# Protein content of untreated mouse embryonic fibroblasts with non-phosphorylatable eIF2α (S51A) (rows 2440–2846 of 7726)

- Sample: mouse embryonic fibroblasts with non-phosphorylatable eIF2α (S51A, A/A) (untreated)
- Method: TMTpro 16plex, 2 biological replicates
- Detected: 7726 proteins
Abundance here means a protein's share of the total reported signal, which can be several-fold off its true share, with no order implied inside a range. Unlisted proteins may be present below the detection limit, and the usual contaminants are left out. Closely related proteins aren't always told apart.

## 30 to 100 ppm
- 2410004B18Rik UPF0690 protein C1orf52 homolog [Q9CWU4]
- Aaas Aladin [P58742]
- Aamp Angio-associated migratory cell protein [Q8K2C1]
- Aarsd1 Alanyl-tRNA editing protein Aarsd1 [Q3THG9]
- Abcc4 ATP-binding cassette sub-family C member 4 [E9Q236]
- Abhd14b Putative protein-lysine deacylase ABHD14B [E9QN99]
- Acadsb Short/branched chain specific acyl-CoA dehydrogenase, mitochondrial [Q9DBL1]
- Acap2 Arf-GAP with coiled-coil, ANK repeat and PH domain-containing protein 2 [Q6ZQK5]
- Acox1 Peroxisomal acyl-coenzyme A oxidase 1 [Q9R0H0]
- Acp1 Low molecular weight phosphotyrosine protein phosphatase [Q9D358]
- Acy1 Aminoacylase-1 [Q99JW2]
- Adam9 Disintegrin and metalloproteinase domain-containing protein 9 [Q61072]
- Adpgk ADP-dependent glucokinase [Q8VDL4]
- Aebp1 Adipocyte enhancer-binding protein 1 [Q640N1]
- Anapc7 Anaphase-promoting complex subunit 7 [Q9WVM3]
- Ankhd1 Ankyrin repeat and KH domain containing 1 [E9Q1M6]
- Ankrd50 Ankyrin repeat domain 50 [F7BE84]
- Anxa8 Annexin A8 [O35640]
- Apip Methylthioribulose-1-phosphate dehydratase [Q9WVQ5]
- Arfgap3 ADP-ribosylation factor GTPase-activating protein 3 [Q9D8S3]
- Arhgap10 Rho GTPase-activating protein 10 [Q6Y5D8]
- Arhgef12 Rho guanine nucleotide exchange factor 12 [Q8R4H2]
- Arhgef40 Rho guanine nucleotide exchange factor 40 [Q3UPH7]
- Arl3 ADP-ribosylation factor-like protein 3 [Q9WUL7]
- Armc6 Armadillo repeat-containing protein 6 [Q8BNU0]
- Armc8 Armadillo repeat-containing protein 8 [Q9DBR3]
- Asap1 Arf-GAP with SH3 domain, ANK repeat and PH domain-containing protein 1 [Q9QWY8]
- Aspscr1 Tether containing UBX domain for GLUT4 [Q8VBT9]
- Atad1 Outer mitochondrial transmembrane helix translocase [Q9D5T0]
- Atg16l1 Autophagy-related protein 16-1 [Q8C0J2]
- Atg2b Autophagy-related protein 2 homolog B [Q80XK6]
- Atox1 Copper transport protein ATOX1 [O08997]
- Atp11c Phospholipid-transporting ATPase 11C [Q9QZW0]
- Atp2c1 Calcium-transporting ATPase type 2C member 1 [Q80XR2]
- Atp5f1d ATP synthase F(1) complex subunit delta, mitochondrial [Q9D3D9]
- Atp5mf ATP synthase F(0) complex subunit f, mitochondrial [P56135]
- Atp6ap1 V-type proton ATPase subunit S1 [Q9R1Q9]
- Atp6v1f V-type proton ATPase subunit F [Q9D1K2]
- Atxn2 Ataxin-2 [O70305]
- Aven Cell death regulator Aven [Q9D9K3]
- Bag2 BAG family molecular chaperone regulator 2 [Q91YN9]
- Bax Apoptosis regulator BAX [Q07813]
- Brap BRCA1-associated protein [Q99MP8]
- Brd3 Bromodomain-containing protein 3 [Q8K2F0]
- Brk1 Protein BRICK1 [Q91VR8]
- Camk1 Calcium/calmodulin-dependent protein kinase type 1 [Q91YS8]
- Capns1 Calpain small subunit 1 [O88456]
- Casp6 Caspase-6 [O08738]
- Cbl E3 ubiquitin-protein ligase CBL [P22682]
- Cbr3 Carbonyl reductase [NADPH] 3 [Q8K354]
- Ccdc102a Coiled-coil domain-containing protein 102A [Q3TMW1]
- Ccdc12 Coiled-coil domain-containing protein 12 [Q8R344]
- Ccdc25 Coiled-coil domain-containing protein 25 [Q78PG9]
- Ccdc6 Coiled-coil domain-containing protein 6 [D3YZP9]
- Ccnb1 G2/mitotic-specific cyclin-B1 [P24860]
- Ccz1 Vacuolar fusion protein CCZ1 homolog [Q8C1Y8]
- Cd34 Hematopoietic progenitor cell antigen CD34 [Q64314]
- Cdk13 Cyclin-dependent kinase 13 [Q69ZA1]
- Cdk5rap3 CDK5 regulatory subunit-associated protein 3 [Q99LM2]
- Cdkn2aip CDKN2A-interacting protein [Q8BI72]
- Celf2 CUGBP Elav-like family member 2 [Q9Z0H4]
- Cetn2 Centrin-2 [Q9R1K9]
- Cetn3 Centrin-3 [O35648]
- Chchd2 Coiled-coil-helix-coiled-coil-helix domain-containing protein 2 [Q9D1L0]
- Chchd3 MICOS complex subunit Mic19 [Q9CRB9]
- Chmp5 Charged multivesicular body protein 5 [Q9D7S9]
- Cisd1 CDGSH iron-sulfur domain-containing protein 1 [Q91WS0]
- Cks1b Cyclin-dependent kinases regulatory subunit 1 [P61025]
- Clcc1 Chloride channel CLIC-like protein 1 [Q99LI2]
- Clns1a Methylosome subunit pICln [Q61189]
- Clpb Mitochondrial disaggregase [Q60649]
- Clta Clathrin light chain A [O08585]
- Cmss1 Protein CMSS1 [Q9CZT6]
- Cnot9 CCR4-NOT transcription complex subunit 9 [Q9JKY0]
- Cog1 Conserved oligomeric Golgi complex subunit 1 [Q9Z160]
- Cog4 Conserved oligomeric Golgi complex subunit 4 [Q8R1U1]
- Commd3 COMM domain-containing protein 3 [Q63829]
- Cops7a COP9 signalosome complex subunit 7a [Q9CZ04]
- Cox15 Heme A synthase COX15 [Q8BJ03]
- Cpe Carboxypeptidase E [Q00493]
- Cpsf4 Cleavage and polyadenylation specificity factor subunit 4 [Q8BQZ5]
- Cpsf7 Cleavage and polyadenylation specificity factor subunit 7 [Q8BTV2]
- Crlf3 Cytokine receptor-like factor 3 [Q9Z2L7]
- Ctc1 CST complex subunit CTC1 [Q5SUQ9]
- Ctcf Transcriptional repressor CTCF [Q61164]
- Cwc27 Spliceosome-associated protein CWC27 homolog [Q3TKY6]
- Dcaf8 DDB1- and CUL4-associated factor 8 [Q8N7N5]
- Dclk1 Serine/threonine-protein kinase DCLK1 [Q9JLM8]
- Dcp1a mRNA-decapping enzyme 1A [Q91YD3]
- Dcun1d1 DCN1-like protein 1 [Q9QZ73]
- Ddx55 ATP-dependent RNA helicase DDX55 [Q6ZPL9]
- Decr1 2,4-dienoyl-CoA reductase [(3E)-enoyl-CoA-producing], mitochondrial [Q9CQ62]
- Dhps Deoxyhypusine synthase [Q3TXU5]
- Dhx33 ATP-dependent RNA helicase DHX33 [Q80VY9]
- Dmap1 DNA methyltransferase 1-associated protein 1 [Q9JI44]
- Dph2 2-(3-amino-3-carboxypropyl)histidine synthase subunit 2 [Q9CR25]
- DSCC1 Sister chromatid cohesion protein DCC1 [Q14AI0]
- Eci2 Enoyl-CoA delta isomerase 2 [Q9WUR2]
- Ecm1 Extracellular matrix protein 1 [Q3TXB7]
- Ect2 Protein ECT2 [Q07139]
- Elp3 Elongator complex protein 3 [Q9CZX0]
- Emc2 ER membrane protein complex subunit 2 [Q9CRD2]
- Emc8 ER membrane protein complex subunit 8 [O70378]
- Eny2 Transcription and mRNA export factor ENY2 [Q9JIX0]
- Ep400 E1A-binding protein p400 [Q8CHI8]
- Epb41 Protein 4.1 [P48193]
- Epb41l3 130kDa Protein 4.1B MEF cell isoform [A7YY80]
- Ergic3 Endoplasmic reticulum-Golgi intermediate compartment protein 3 [Q9CQE7]
- Erlin1 Erlin-1 [Q91X78]
- Ermp1 Endoplasmic reticulum metallopeptidase 1 [Q3UVK0]
- Espl1 Separin [P60330]
- Exoc5 Exocyst complex component 5 [Q3TPX4]
- Exoc7 Exocyst complex component 7 [O35250]
- Exoc8 Exocyst complex component 8 [Q6PGF7]
- Exosc2 Exosome complex component RRP4 [Q8VBV3]
- Fam111a Serine protease FAM111A [Q9D2L9]
- Fam114a2 Protein FAM114A2 [Q8VE88]
- Fam177a1 Protein FAM177A1 [Q8BR63]
- Fam83h Protein FAM83H [Q148V8]
- Fbxo30 F-box only protein 30 [Q8BJL1]
- Fdxr NADPH:adrenodoxin oxidoreductase, mitochondrial [Q61578]
- Fkbp11 Peptidyl-prolyl cis-trans isomerase FKBP11 [Q9D1M7]
- Fkbp8 Peptidyl-prolyl cis-trans isomerase FKBP8 [O35465]
- Fnta Protein farnesyltransferase/geranylgeranyltransferase type-1 subunit alpha [Q61239]
- Fosl1 Fos-related antigen 1 [P48755]
- Foxk1 Forkhead box protein K1 [P42128]
- Foxp1 Forkhead box protein P1 [P58462]
- Gba1 Lysosomal acid glucosylceramidase [P17439]
- Gcc1 GRIP and coiled-coil domain-containing protein 1 [Q9D4H2]
- Gga1 ADP-ribosylation factor-binding protein GGA1 [Q8R0H9]
- Gipc1 PDZ domain-containing protein GIPC1 [Q9Z0G0]
- Gk Glycerol kinase [Q64516]
- Glmn Glomulin [Q8BZM1]
- Gnl3l Guanine nucleotide-binding protein-like 3-like protein [Q6PGG6]
- Gnpat Dihydroxyacetone phosphate acyltransferase [P98192]
- Gnpnat1 Glucosamine 6-phosphate N-acetyltransferase [Q9JK38]
- Gorasp2 Golgi reassembly-stacking protein 2 [Q99JX3]
- Gpatch8 G patch domain-containing protein 8 [A2A6A1]
- Gpkow G-patch domain and KOW motifs-containing protein [Q56A08]
- Gpx8 Probable glutathione peroxidase 8 [Q9D7B7]
- Gtf2e1 General transcription factor IIE subunit 1 [Q9D0D5]
- Hgh1 Protein HGH1 homolog [Q8C3I8]
- Hjurp Holliday junction recognition protein [Q6PG16]
- Hm13 Signal peptide peptidase [Q9D8V0]
- Hmgcl Hydroxymethylglutaryl-CoA lyase, mitochondrial [P38060]
- Hs2st1 Heparan sulfate 2-O-sulfotransferase 1 [Q8R3H7]
- Hspbap1 HSPB1-associated protein 1 [Q8BK58]
- Igbp1 Immunoglobulin-binding protein 1 [Q61249]
- Ikbkb Inhibitor of nuclear factor kappa-B kinase subunit beta [O88351]
- Impdh1 Inosine-5'-monophosphate dehydrogenase 1 [P50096]
- Ints10 Integrator complex subunit 10 [Q8K2A7]
- Ints4 Integrator complex subunit 4 [Q8CIM8]
- Ipo8 Importin-8 [Q7TMY7]
- Iqsec1 IQ motif and SEC7 domain-containing protein 1 [Q8R0S2]
- Isy1 Pre-mRNA-splicing factor ISY1 homolog [Q69ZQ2]
- Jmjd6 Bifunctional arginine demethylase and lysyl-hydroxylase JMJD6 [Q9ERI5]
- Jpt2 Jupiter microtubule associated homolog 2 [Q6PGH2]
- Kdm2a Lysine-specific demethylase 2A [P59997]
- Kif3a Kinesin-like protein KIF3A [P28741]
- Knop1 Lysine-rich nucleolar protein 1 [Q9Z2Q2]
- Kri1 Protein KRI1 homolog [Q8VDQ9]
- Krr1 KRR1 small subunit processome component homolog [Q8BGA5]
- Lactb Serine beta-lactamase-like protein LACTB, mitochondrial [Q9EP89]
- Lactb2 Endoribonuclease LACTB2 [Q99KR3]
- Lamb2 Laminin subunit beta-2 [Q61292]
- Larp4b La-related protein 4B [Q6A0A2]
- Lemd3 Inner nuclear membrane protein Man1 [Q9WU40]
- Lin7c Protein lin-7 homolog C [O88952]
- Llgl1 Lethal(2) giant larvae protein homolog 1 [Q80Y17]
- Llph Protein LLP homolog [Q9D945]
- Lmf2 Lipase maturation factor 2 [Q8C3X8]
- Lmo7 LIM domain only 7 [E9PYF4]
- Lonp2 Lon protease homolog 2, peroxisomal [Q9DBN5]
- Lsm14a Protein LSM14 homolog A [Q8K2F8]
- Lzic Protein LZIC [Q8K3C3]
- Man1a2 Mannosyl-oligosaccharide 1,2-alpha-mannosidase IB [P39098]
- Map4k5 Mitogen-activated protein kinase kinase kinase kinase 5 [Q8BPM2]
- Mapk14 Mitogen-activated protein kinase 14 [P47811]
- Mapk3 Mitogen-activated protein kinase 3 [Q63844]
- Mark2 Serine/threonine-protein kinase MARK2 [Q05512]
- Mbnl1 Muscleblind like splicing regulator 1 [A0A0A6YWB0]
- Mccc1 Methylcrotonoyl-CoA carboxylase subunit alpha, mitochondrial [Q99MR8]
- Mcm3ap Germinal-center associated nuclear protein [Q9WUU9]
- Med12 Mediator of RNA polymerase II transcription subunit 12 [A2AGH6]
- Med14 Mediator of RNA polymerase II transcription subunit 14 [A2ABV5]
- Med16 Mediator of RNA polymerase II transcription subunit 16 [Q6PGF3]
- Mfn1 Mitofusin-1 [Q811U4]
- Mgat1 Alpha-1,3-mannosyl-glycoprotein 2-beta-N-acetylglucosaminyltransferase [P27808]
- Mib1 E3 ubiquitin-protein ligase MIB1 [Q80SY4]
- Mix23 Protein MIX23 [Q8R3Q6]
- mKIAA0687 non-specific serine/threonine protein kinase [Q6ZQ68]
- Mocs3 Adenylyltransferase and sulfurtransferase MOCS3 [A2BDX3]
- Morc2a ATPase MORC2A [Q69ZX6]
- Mphosph8 M-phase phosphoprotein 8 [Q3TYA6]
- Mpst 3-mercaptopyruvate sulfurtransferase [Q99J99]
- Mri1 Methylthioribose-1-phosphate isomerase [Q9CQT1]
- Mrpl11 Large ribosomal subunit protein uL11m [Q9CQF0]
- Mrpl13 Large ribosomal subunit protein uL13m [Q9D1P0]
- Mrpl19 Large ribosomal subunit protein bL19m [Q9D338]
- Mrpl41 Large ribosomal subunit protein mL41 [Q9CQN7]
- Mrpl45 Large ribosomal subunit protein mL45 [Q9D0Q7]
- Mrpl46 Large ribosomal subunit protein mL46 [Q9EQI8]
- Mrps23 Small ribosomal subunit protein mS23 [Q8VE22]
- Mrtfa Myocardin-related transcription factor A [Q8K4J6]
- Mtch2 Mitochondrial carrier homolog 2 [Q791V5]
- Mtr Methionine synthase [A6H5Y3]
- Myadm Myeloid-associated differentiation marker [O35682]
- Myo7a Unconventional myosin-VIIa [P97479]
- Napg Gamma-soluble NSF attachment protein [Q9CWZ7]
- Naxd ATP-dependent (S)-NAD(P)H-hydrate dehydratase [Q9CZ42]
- Nbas Neuroblastoma amplified sequence [E9Q411]
- Nck1 SH2/SH3 adapter protein Nck1 [Q99M51]
- Ncln BOS complex subunit NCLN [Q8VCM8]
- Ncor1 Nuclear receptor corepressor 1 [Q60974]
- Ndrg1 Protein NDRG1 [Q62433]
- Ndufa9 NADH dehydrogenase [ubiquinone] 1 alpha subcomplex subunit 9, mitochondrial [Q9DC69]
- Ndufb5 NADH dehydrogenase [ubiquinone] 1 beta subcomplex subunit 5, mitochondrial [Q9CQH3]
- Ndufv2 NADH dehydrogenase [ubiquinone] flavoprotein 2, mitochondrial [Q9D6J6]
- Nedd8 Ubiquitin-like protein NEDD8 [P29595]
- Nek7 Serine/threonine-protein kinase Nek7 [Q9ES74]
- Nelfb Negative elongation factor B [Q8C4Y3]
- Nfat5 Nuclear factor of activated T-cells 5 [Q9WV30]
- Nfrkb Nuclear factor related to kappa-B-binding protein [Q6PIJ4]
- Nfu1 NFU1 iron-sulfur cluster scaffold homolog, mitochondrial [Q9QZ23]
- Nip7 60S ribosome subunit biogenesis protein NIP7 homolog [Q9CXK8]
- Nipsnap2 Protein NipSnap homolog 2 [O55126]
- Nqo1 NAD(P)H dehydrogenase [quinone] 1 [Q64669]
- Nqo2 Ribosyldihydronicotinamide dehydrogenase [quinone] [Q9JI75]
- Nrp1 Neuropilin-1 [P97333]
- Nt5c3b 7-methylguanosine phosphate-specific 5'-nucleotidase [Q3UFY7]
- Nt5dc2 5'-nucleotidase domain containing 2 [A0A2I3BRL0]
- Nt5dc3 5'-nucleotidase domain-containing protein 3 [Q3UHB1]
- Nudcd2 NudC domain-containing protein 2 [Q9CQ48]
- Nuf2 Kinetochore protein Nuf2 [Q99P69]
- Nup43 Nucleoporin Nup43 [P59235]
- Nxn Nucleoredoxin [P97346]
- Ociad1 OCIA domain-containing protein 1 [Q9CRD0]
- Ogfod1 Prolyl 3-hydroxylase OGFOD1 [Q3U0K8]
- Optn Optineurin [Q8K3K8]
- Orc1 Origin recognition complex subunit 1 [Q9Z1N2]
- Otud7b OTU domain-containing protein 7B [B2RUR8]
- Pacs1 Phosphofurin acidic cluster sorting protein 1 [Q8K212]
- Parg Poly(ADP-ribose) glycohydrolase [O88622]
- Parp14 Protein mono-ADP-ribosyltransferase PARP14 [Q2EMV9]
- Parp2 Poly [ADP-ribose] polymerase 2 [O88554]
- Pawr PRKC apoptosis WT1 regulator protein [Q925B0]
- Paxbp1 PAX3- and PAX7-binding protein 1 [P58501]
- Pcf11 Pre-mRNA cleavage complex 2 protein Pcf11 [G3X9Z4]
- Pcnp PEST proteolytic signal-containing nuclear protein [Q6P8I4]
- Pcyt1a Choline-phosphate cytidylyltransferase A [P49586]
- Pdpk1 3-phosphoinositide-dependent protein kinase 1 [Q9Z2A0]
- Pdxk Pyridoxal kinase [Q8K183]
- Peak1 Inactive tyrosine-protein kinase PEAK1 [Q69Z38]
- Pef1 Peflin [Q8BFY6]
- Pelo Protein pelota homolog [Q80X73]
- Pex19 Peroxisomal biogenesis factor 19 [Q8VCI5]
- Pfdn6 Prefoldin subunit 6 [Q03958]
- Pgp Glycerol-3-phosphate phosphatase [Q8CHP8]
- Phactr4 Phosphatase and actin regulator 4 [Q501J7]
- Phax Phosphorylated adapter RNA export protein [Q9JJT9]
- Pi4ka Phosphatidylinositol 4-kinase alpha [E9Q3L2]
- Plpbp Pyridoxal phosphate homeostasis protein [Q9Z2Y8]
- Pmf1 Polyamine-modulated factor 1 [Q9CPV5]
- Pmvk Phosphomevalonate kinase [Q9D1G2]
- Pofut2 GDP-fucose protein O-fucosyltransferase 2 [Q8VHI3]
- Pola2 DNA polymerase alpha subunit B [P33611]
- Polr2j DNA-directed RNA polymerase II subunit RPB11 [O08740]
- Ppig Peptidyl-prolyl cis-trans isomerase G [A2AR02]
- Ppil1 Peptidyl-prolyl cis-trans isomerase-like 1 [Q9D0W5]
- Ppil3 Peptidyl-prolyl cis-trans isomerase-like 3 [Q9D6L8]
- Ppp1cb Serine/threonine-protein phosphatase PP1-beta catalytic subunit [P62141]
- Ppp1r9b Neurabin-2 [Q6R891]
- Ppp2r5c Serine/threonine-protein phosphatase 2A 56 kDa regulatory subunit gamma isoform [Q60996]
- Prpf38a Pre-mRNA-splicing factor 38A [Q4FK66]
- Prpf39 Pre-mRNA-processing factor 39 [Q8K2Z2]
- Psme3ip1 PSME3-interacting protein [Q91WE2]
- Psmg2 Proteasome assembly chaperone 2 [Q9EST4]
- Psph Phosphoserine phosphatase [Q99LS3]
- Ptbp3 Polypyrimidine tract-binding protein 3 [Q8BHD7]
- Ptms Ptms protein [Q66JR8]
- Ptpn2 Tyrosine-protein phosphatase non-receptor type 2 [Q06180]
- Ptpn9 Tyrosine-protein phosphatase non-receptor type 9 [O35239]
- Pum2 Pumilio RNA-binding family member 2 [Q3UR91]
- Pxk PX domain-containing protein kinase-like protein [Q8BX57]
- Q3TQI7 Splicing factor C9orf78 homolog
- QNG1 Queuosine 5'-phosphate N-glycosylase/hydrolase [G3X8U3]
- Qser1 Glutamine and serine-rich protein 1 [A0A338P6K9]
- Rab10 Ras-related protein Rab-10 [P61027]
- Rab12 Ras-related protein Rab-12 [P35283]
- Rab21 Ras-related protein Rab-21 [P35282]
- Rab32 Ras-related protein Rab-32 [Q9CZE3]
- Rab34 Ras-related protein Rab-34 [Q64008]
- Raf1 RAF proto-oncogene serine/threonine-protein kinase [Q99N57]
- Rasal2 RAS protein activator like 2 [E9PW37]
- Rb1cc1 RB1-inducible coiled-coil protein 1 [Q9ESK9]
- Rbbp9 Serine hydrolase RBBP9 [O88851]
- Rbm12b2 RNA-binding protein 12B-B [Q66JV4]
- Rbm42 RNA-binding protein 42 [Q91V81]
- Rbms2 RNA-binding motif, single-stranded-interacting protein 2 [Q8VC70]
- Rcor1 REST corepressor 1 [Q8CFE3]
- Rexo2 Oligoribonuclease, mitochondrial [Q9D8S4]
- Riox2 Ribosomal oxygenase 2 [Q8CD15]
- Ripk3 Receptor-interacting serine/threonine-protein kinase 3 [Q9QZL0]
- Rnf214 RING finger protein 214 [Q8BFU3]
- Rngtt mRNA-capping enzyme [O55236]
- RO60 RNA-binding protein Ro60 [O08848]
- Rpl7l1 Large ribosomal subunit protein uL30-like 1 [Q9D8M4]
- Rprd1b Regulation of nuclear pre-mRNA domain-containing protein 1B [Q9CSU0]
- Rprd2 Regulation of nuclear pre-mRNA domain-containing protein 2 [Q6NXI6]
- Rps21 Small ribosomal subunit protein eS21 [Q9CQR2]
- Rps23 Small ribosomal subunit protein uS12 [P62267]
- Rps6ka4 Ribosomal protein S6 kinase alpha-4 [Q9Z2B9]
- Rras2 Ras-related protein R-Ras2 [P62071]
- Rrp1 Ribosomal RNA processing protein 1 homolog A [P56183]
- Rtf2 Replication termination factor 2 [Q99K95]
- Rufy1 RUN and FYVE domain-containing protein 1 [Q8BIJ7]
- Saal1 Protein SAAL1 [Q9D2C2]
- Samd4a Protein Smaug homolog 1 [Q8CBY1]
- Sbf1 Myotubularin-related protein 5 [Q6ZPE2]
- Sccpdh Saccharopine dehydrogenase-like oxidoreductase [Q8R127]
- Scrn1 Secernin-1 [Q9CZC8]
- Sdf4 45 kDa calcium-binding protein [Q61112]
- Seh1l Nucleoporin SEH1 [Q8R2U0]
- Senp3 Sentrin-specific protease 3 [Q9EP97]
- Serpinb9 Leukocyte elastase inhibitor [O08797]
- Serpine1 Plasminogen activator inhibitor 1 [P22777]
- Sf3b4 Splicing factor 3B subunit 4 [Q8QZY9]
- Sfr1 Swi5-dependent recombination DNA repair protein 1 homolog [Q8BP27]
- Sfxn3 Sideroflexin-3 [Q91V61]
- Sh3bp4 SH3 domain-binding protein 4 [Q921I6]
- Sh3pxd2a SH3 and PX domain-containing protein 2A [O89032]
- Slc25a10 Mitochondrial dicarboxylate carrier [Q9QZD8]
- Slc25a11 Mitochondrial 2-oxoglutarate/malate carrier protein [Q9CR62]
- Smarcd1 SWI/SNF-related matrix-associated actin-dependent regulator of chromatin subfamily D member 1 [Q61466]
- Smarcd2 SWI/SNF-related matrix-associated actin-dependent regulator of chromatin subfamily D member 2 [Q99JR8]
- Smg6 Telomerase-binding protein EST1A [P61406]
- Smyd2 N-lysine methyltransferase SMYD2 [Q8R5A0]
- Snx18 Sorting nexin-18 [Q91ZR2]
- Spag5 Sperm-associated antigen 5 [Q7TME2]
- Spast Spastin [Q9QYY8]
- Spen Msx2-interacting protein [Q62504]
- Srek1 Splicing regulatory glutamine/lysine-rich protein 1 [Q8BZX4]
- Srgap2 SLIT-ROBO Rho GTPase-activating protein 2 [Q91Z67]
- Stag1 Cohesin subunit SA-1 [Q9D3E6]
- Stam Signal transducing adapter molecule 1 [P70297]
- Stambpl1 AMSH-like protease [Q76N33]
- Stk4 Serine/threonine-protein kinase 4 [Q9JI11]
- Strbp Spermatid perinuclear RNA-binding protein [Q91WM1]
- Sun1 SUN domain-containing protein 1 [Q9D666]
- Surf6 Surfeit locus protein 6 [P70279]
- Tacc2 Transforming, acidic coiled-coil containing protein 2 [E9Q8T1]
- Tanc1 Protein TANC1 [Q0VGY8]
- Tap1 Antigen peptide transporter 1 [P21958]
- Tap2 Antigen peptide transporter 2 [P36371]
- Tars2 Threonine--tRNA ligase, mitochondrial [Q3UQ84]
- Tbc1d13 TBC1 domain family member 13 [Q8R3D1]
- Tbce Tubulin-specific chaperone E [Q8CIV8]
- Tcf25 Ribosome quality control complex subunit TCF25 [Q8R3L2]
- Tdrd3 Tudor domain-containing protein 3 [Q91W18]
- Tent4b Terminal nucleotidyltransferase 4B [Q68ED3]
- Thoc3 THO complex subunit 3 [Q8VE80]
- Tjap1 Tight junction-associated protein 1 [Q9DCD5]
- Tk1 Thymidine kinase, cytosolic [P04184]
- Tmem109 Voltage-gated monoatomic cation channel TMEM109 [Q3UBX0]
- Tns2 Tensin-2 [Q8CGB6]
- Tomm5 Mitochondrial import receptor subunit TOM5 homolog [B1AXP6]
- Top3b DNA topoisomerase 3-beta-1 [Q9Z321]
- Tor3a Torsin-3A [Q9ER38]
- Tpd52l2 Tumor protein D54 [Q9CYZ2]
- Tradd Tumor necrosis factor receptor type 1-associated DEATH domain protein [Q3U0V2]
- Trappc11 Trafficking protein particle complex subunit 11 [B2RXC1]
- Trim47 E3 ubiquitin-protein ligase TRIM47 [Q8C0E3]
- Trmt10a tRNA methyltransferase 10 homolog A [A0A0R4J205]
- Trmt10c tRNA methyltransferase 10 homolog C [Q3UFY8]
- Trmt5 tRNA (guanine(37)-N(1))-methyltransferase [Q9D0C4]
- Ttc4 Tetratricopeptide repeat protein 4 [Q8R3H9]
- Tubb2a Tubulin beta-2A chain [Q7TMM9]
- Tubgcp2 Gamma-tubulin complex component 2 [Q921G8]
- Twf2 Twinfilin-2 [Q9Z0P5]
- Txndc9 Thioredoxin domain-containing protein 9 [Q9CQ79]
- Ube2q1 Ubiquitin-conjugating enzyme E2 Q1 [Q7TSS2]
- Unc119b Protein unc-119 homolog B [Q8C4B4]
- Urod Uroporphyrinogen decarboxylase [P70697]
- Usp8 Ubiquitin carboxyl-terminal hydrolase 8 [Q80U87]
- Vps18 Vacuolar protein sorting-associated protein 18 homolog [Q8R307]
- Vps25 Vacuolar protein-sorting-associated protein 25 [Q9CQ80]
- Vps50 Syndetin [Q8CI71]
- Vps53 Vacuolar protein sorting-associated protein 53 homolog [Q8CCB4]
- Wasl Actin nucleation-promoting factor WASL [Q91YD9]
- Wdr26 WD repeat-containing protein 26 [Q8C6G8]
- Wdr5 WD repeat-containing protein 5 [P61965]
- Wipi2 WD repeat domain phosphoinositide-interacting protein 2 [Q80W47]
- Wrnip1 ATPase WRNIP1 [Q91XU0]
- Wtap Pre-mRNA-splicing regulator WTAP [Q9ER69]
- Wwc2 Protein WWC2 [Q6NXJ0]
- Yes1 Tyrosine-protein kinase Yes [Q04736]
- Zc3h14 Zinc finger CCCH domain-containing protein 14 [Q8BJ05]
- Zc3h7b Zinc finger CCCH type containing 7B [F8VPP8]
- Zc3hc1 Zinc finger C3HC-type protein 1 [Q80YV2]
- Zmym2 Zinc finger MYM-type protein 2 [Q9CU65]
- Znf207 BUB3-interacting and GLEBS motif-containing protein ZNF207 [Q9JMD0]
- Znf281 Zinc finger protein 281 [Q99LI5]
- Znf598 E3 ubiquitin-protein ligase ZNF598 [Q80YR4]
- Znrd2 Protein ZNRD2 [P56873]
- Zranb2 Zinc finger Ran-binding domain-containing protein 2 [Q9R020]
- Zwilch Protein zwilch homolog [Q8R060]
- Zwint Outer kinetochore KNL1 complex subunit ZWINT [Q9CQU5]